## mt-nd2, NADH-ubiquinone oxidoreductase chain 2, Danio rerio

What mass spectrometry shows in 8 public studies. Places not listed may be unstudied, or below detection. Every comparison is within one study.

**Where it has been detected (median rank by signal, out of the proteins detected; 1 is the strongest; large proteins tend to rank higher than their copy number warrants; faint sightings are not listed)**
* brain  rank 250 of 800 (1 study)
* PAC2 cells  rank 1200 of 6400 (1 study)
* retina  rank 640 of 1300 (1 study)
* heart  rank 700 of 1200 (1 study)
* larva  rank 1400 of 3700 (2 studies, 460 to 2300)
* endothelial cells  rank 1100 of 2000 (1 study)
* eye  rank 1600 of 2700 (1 study)

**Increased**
* day 28 (late stationary phase) vs day 4 (early exponential phase), in zebrafish PAC2 embryonic cell line cultured cells: 1.6× (n=3)